tRNA 5-carboxymethoxyuridine methyltransferase (cmoM), Escherichia coli

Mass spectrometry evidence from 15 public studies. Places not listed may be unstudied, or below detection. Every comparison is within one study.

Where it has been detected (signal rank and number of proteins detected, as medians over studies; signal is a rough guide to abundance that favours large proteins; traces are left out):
cultured cells (Escherichia coli with Escherichia virus T7); rank 1500 of 2700 (1 study)
cultured cells; rank 1500 of 2400 (12 studies, middle half 1300 to 1600)
biofilm; rank 1600 of 2400 (1 study)

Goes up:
aerobic vs anaerobic growth, wild type, in Escherichia coli K-12 MG1655 cells grown in MOPS glucose minimal medium: 1.9x (n=3)
nitroxoline-resistant mutant M10 vs wild type, in Escherichia coli ATCC 25922 grown to early stationary phase in Mueller-Hinton broth: 2.1x (n=4)